thrB Homoserine kinase in Bordetella pertussis [Q7VZ53]

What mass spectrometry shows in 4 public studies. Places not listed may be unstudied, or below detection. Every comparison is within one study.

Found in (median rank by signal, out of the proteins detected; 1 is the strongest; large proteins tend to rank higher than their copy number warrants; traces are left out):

- cultured cells	#490 of 1500 (4 studies, 320 to 630)

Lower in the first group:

- Bordetella pertussis Tohama I cultured in Steiner-Scholte medium | hfq deletion vs wild type, both in iron-replete medium | 1.7x (n=4)
- Bordetella pertussis Tohama I cultured in Steiner-Scholte medium | hfq deletion vs wild type, both in iron-depleted medium | 27x (n=4)
- Bordetella pertussis Tohama I cultured in Steiner-Scholte medium | iron-depleted vs iron-replete medium, hfq mutant | 16x (n=4)